## Caenorhabditis elegans pno-1 (RNA-binding protein pno-1) [O18216]

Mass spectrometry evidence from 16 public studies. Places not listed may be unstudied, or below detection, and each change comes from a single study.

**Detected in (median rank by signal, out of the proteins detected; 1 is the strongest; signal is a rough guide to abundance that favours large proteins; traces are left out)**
- gonad	no. 950 of 2500 (1 study)
- whole animal	no. 1400 of 5000 (3 studies, 1100 to 1700)
- whole body	no. 1700 of 5200 (5 studies, 1100 to 3400)
- whole organism	no. 1700 of 5100 (3 studies, 1600 to 3500)
- L4 larva	no. 2000 of 6000 (1 study)
- adult worm	no. 1300 of 2100 (1 study)
- young adult	no. 2200 of 5400 (1 study)

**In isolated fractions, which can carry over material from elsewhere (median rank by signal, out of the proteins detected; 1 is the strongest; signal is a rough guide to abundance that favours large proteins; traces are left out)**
- L4 larva, mitochondria	no. 1600 of 5900 (1 study)

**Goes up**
- young adult Caenorhabditis elegans worms | vhl-1(ok161) mutant vs wild type | 1.8× (n=3)

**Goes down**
- insoluble protein aggregates from Caenorhabditis elegans | day 6 vs day 0, wild type | 2.5× (n=3)
- whole adult C. elegans worms | day 5 vs day 1 of adulthood, wild type | 2.7× (n=4)
- whole adult C. elegans worms | daf-2(e1370) vs wild type, both at day 15 of adulthood | 2.4× (n=4)
- whole adult Caenorhabditis elegans worms fed E. coli HT115 | adult day 12 vs adult day 2, both control RNAi | 2.4× (n=5)
- 1-day-old adult Caenorhabditis elegans sek-1 mutant worms | cisplatin (300 ug/ml, 6 h) vs untreated, in sek-1 mutants | 1.3× (n=4)

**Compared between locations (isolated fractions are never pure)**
- Caenorhabditis elegans | gonad vs intestine, tissue pooled from five worms | 3.5× higher (n=4)